Title: PC 16:0_9:0;CHO

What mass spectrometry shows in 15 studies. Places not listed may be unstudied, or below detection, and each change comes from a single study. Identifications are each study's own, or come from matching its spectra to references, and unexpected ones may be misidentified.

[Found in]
blood serum (Homo sapiens): 2 studies
blood plasma (Homo sapiens): 2 studies
iPSC-derived microglia (Homo sapiens): 2 studies
basal ganglia (Mus musculus): 2 studies
cerebellum (Mus musculus): 2 studies
cerebral cortex (Mus musculus): 2 studies
hippocampus (Mus musculus): 2 studies
hypothalamus (Mus musculus): 2 studies
medulla (Mus musculus): 2 studies
midbrain (Mus musculus): 2 studies
olfactory bulb (Mus musculus): 2 studies
pons (Mus musculus): 2 studies
thalamus (Mus musculus): 2 studies
bronchoalveolar lavage fluid (Homo sapiens): 1 study
dried blood spots (Homo sapiens): 1 study
K562 cells (Homo sapiens): 1 study
iPSC-derived cardiomyocytes (Homo sapiens): 1 study
HEK293 cells (Homo sapiens): 1 study
microglia (Homo sapiens): 1 study
brain (Mus musculus): 1 study
microglia (Mus musculus): 1 study
cortex (Mus musculus): 1 study